Title: Homo sapiens BPIFA2 BPI fold-containing family A member 2

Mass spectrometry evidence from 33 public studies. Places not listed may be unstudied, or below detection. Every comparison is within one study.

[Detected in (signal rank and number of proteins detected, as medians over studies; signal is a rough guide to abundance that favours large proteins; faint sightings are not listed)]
- saliva (microbial community with Homo sapiens)  no. 67 of 1100 (1 study)
- saliva  no. 55 of 520 (17 studies, middle half 41 to 58)
- buccal epithelial cells  no. 80 of 440 (1 study)
- gingival crevicular fluid (Homo sapiens with microbial community)  no. 240 of 2500 (1 study)
- sputum  no. 170 of 960 (5 studies, 9 to 250)
- dental plaque (microbial community with Homo sapiens)  no. 1200 of 2500 (1 study)
- 3D bone model  no. 2000 of 3300 (1 study)
- bronchoalveolar lavage fluid  no. 2800 of 4600 (1 study)

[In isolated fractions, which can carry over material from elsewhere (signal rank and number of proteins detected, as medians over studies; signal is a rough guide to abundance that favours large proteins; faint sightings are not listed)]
- salivary pellicle, 3-min pellicle  no. 5 of 350 (1 study)
- salivary pellicle, pellicle  no. 76 of 450 (1 study)
- saliva, extracellular vesicles  no. 130 of 900 (2 studies, 85 to 180)
- bronchoalveolar lavage fluid, depleted of abundant proteins  no. 410 of 1700 (1 study)

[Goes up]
- term vs second trimester gestation, in extracellular vesicles isolated from human amniotic fluid: quantified only in Term (n=6)
- 7 days storage vs immediate processing, citrate tube, in large extracellular vesicles isolated from blood plasma of healthy adults: quantified only in Citrate 7 d (n=3)
- 1 month after non-surgical periodontal treatment vs before treatment, in saliva of adults with stage III grade C periodontitis: 2.1x (n=10)
- 6 months after non-surgical periodontal treatment vs before treatment, in saliva of adults with stage III grade C periodontitis: 2.7x (n=10)

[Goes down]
- salivary duct carcinoma vs non-tumoral tissue, in FFPE salivary gland tissue from patients: 71x (n=3)